Ucp2 – Dicarboxylate carrier UCP2, Mus musculus [P70406]

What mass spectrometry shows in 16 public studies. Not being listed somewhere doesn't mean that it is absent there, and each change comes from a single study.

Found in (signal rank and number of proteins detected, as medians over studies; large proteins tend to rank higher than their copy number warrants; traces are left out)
* T-cell blasts [#2000 of 4100 (1 study)]
* right ventricle [#3100 of 4900 (1 study)]
* stomach [#5100 of 7700 (1 study)]
* B cells [#5000 of 7500 (1 study)]
* Th2 cells [#5000 of 7200 (1 study)]
* BV-2 cells [#5400 of 8100 (1 study)]

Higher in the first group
* LPS and IL-4 (24 h) vs naive — CD19+ B cells sorted from lymph nodes of adult C57BL/6 mice — 4.7× (n=3)
* anti-CD40 (40 h) vs naive — B cells purified from lymph nodes of adult C57BL/6 mice — 2.3× (n=3)
* anti-CD40 + IL-4 (40 h) vs naive — B cells purified from lymph nodes of adult C57BL/6 mice — 3.4× (n=3)
* anti-IgM (40 h) vs naive — B cells purified from lymph nodes of adult C57BL/6 mice — 3.3× (n=3)
* anti-IgM + anti-CD40 (40 h) vs naive — B cells purified from lymph nodes of adult C57BL/6 mice — 4× (n=3); this study has 2 more such comparisons
* Compound 27 Elovl1 inhibitor (7 days) vs vehicle — membrane fraction of bone marrow cells from INR leukemic mice co-cultured with bone marrow endothelial cells — 1.6× (n=3)
* LPS plus dexamethasone vs LPS alone (24 h) — bone marrow-derived macrophages differentiated in vitro with M-CSF from C57BL/6J mice — 2.5× (n=4)
* CD3/CD28 activation for 24 h vs non-stimulated, empty vector — primary CD4+ T cells from mice transduced with an empty vector — 2× (n=4)
* CD3/CD28 activation for 48 h vs non-stimulated, empty vector — primary CD4+ T cells from mice transduced with an empty vector — 2.4× (n=4)
* CD3/CD28 stimulation for 48 h vs not stimulated, Foxk1 knockout — CD8+ T cells from wild-type mice — quantified only in KO 48 h (n=4)
* wild-type C. rodentium-attached cells (6 dpi) vs uninfected — EpCAM+ colonic epithelial cells sorted from distal colon of C57BL/6 mice — 1.6× (n=3)
* CRM12 C. rodentium-attached cells (6 dpi) vs uninfected — EpCAM+ colonic epithelial cells sorted from distal colon of C57BL/6 mice — 1.6× (n=3)
* WNK1 inhibitor Compound 12 (3 h) vs DMSO — Wnk1 fl/- MLL-AF9 mouse leukaemia cells grown in culture — 1.4× (n=4)

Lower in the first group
* TLR9 ligand added vs none, in wild-type B cells stimulated with anti-IgM and anti-CD40 — splenic CD23+ B cells from mice, purified and stimulated in vitro — 1.4× (n=4)
* PD184352 (2 uM) vs no inhibitor, both GP33-stimulated for 24 h — CD8 T cells sorted from lymph nodes of P14 TCR-transgenic mice after in vitro peptide stimulation — 2.3× (n=3)
* cycloheximide vs none, during 4.5 h anti-CD3 restimulation, wild type — in vitro activated cytotoxic T lymphocytes from mouse, maintained in IL-2 — 4.3× (n=4)
* IgE and IL-4 vs untreated — cultured primary mouse mast cells — 2.6× (n=4)
* IgE and IL-33 vs untreated — cultured primary mouse mast cells — 1.7× (n=4)
* IL-4 and IL-33 vs untreated — cultured primary mouse mast cells — 1.7× (n=4)